Bos taurus Eukaryotic translation initiation factor 4 gamma 3 (EIF4G3) [E1BLC8]

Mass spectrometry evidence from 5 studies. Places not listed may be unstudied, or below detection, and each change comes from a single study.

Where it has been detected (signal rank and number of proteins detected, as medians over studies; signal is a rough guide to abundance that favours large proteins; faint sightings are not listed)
* arcuate nucleus; no. 770 of 4300 (1 study)
* testis; no. 1400 of 4400 (1 study)
* MDBK cells (Bos taurus with Caprine alphaherpesvirus 1); no. 1200 of 3100 (1 study)
* MDBK cells; no. 1200 of 3100 (1 study)
* granulosa cells; no. 1900 of 4100 (1 study)

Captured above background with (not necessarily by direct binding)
* immunoprecipitates from bovine testis; anti-alpha4s pull-down vs OX8 control antibody pull-down: quantified only in anti-alpha4s (n=4)